Dihydroferulic acid sulfate

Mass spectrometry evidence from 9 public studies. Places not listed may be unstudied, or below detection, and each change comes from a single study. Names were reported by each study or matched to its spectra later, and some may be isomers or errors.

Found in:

- blood plasma (Homo sapiens); 2 studies
- urine (Homo sapiens); 1 study
- blood plasma (Mus musculus); 1 study
- blood plasma (Mus musculus with Plasmodium chabaudi); 1 study
- cecum (Mus musculus with Escherichia coli); 1 study
- cecal contents (Mus musculus); 1 study
- colon mucosa (Mus musculus); 1 study
- distal small intestine contents (Mus musculus); 1 study
- blood plasma (Rattus norvegicus); 1 study
- feces (microbial community with Homo sapiens); 1 study

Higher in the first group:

- luminal contents of the cecum of C57BL/6 mice | amoxicillin vs vehicle | 55× (n=6)
- luminal contents of the colon of C57BL/6 mice | amoxicillin vs vehicle | 22× (n=5)
- luminal contents of the distal small intestine of C57BL/6 mice | amoxicillin vs vehicle | 8.3× (n=6)
- luminal contents of the mid small intestine of C57BL/6 mice | amoxicillin vs vehicle | 15× (n=6)
- luminal contents of the proximal small intestine of C57BL/6 mice | amoxicillin vs vehicle | 7.9× (n=6)
- luminal contents of the stomach of C57BL/6 mice | amoxicillin vs vehicle | 7.8× (n=6)